Ppp1r3g (Protein phosphatase 1, regulatory subunit 3G), Rattus norvegicus

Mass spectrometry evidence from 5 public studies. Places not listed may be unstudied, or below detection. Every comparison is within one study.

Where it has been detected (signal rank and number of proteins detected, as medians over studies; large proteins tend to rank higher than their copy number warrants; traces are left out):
cerebellar white matter | rank 3200 of 4900 (1 study)
hippocampus | rank 4200 of 8500 (2 studies, 4000 to 4400)
frontal cortex | rank 3500 of 5800 (2 studies, 2600 to 4300)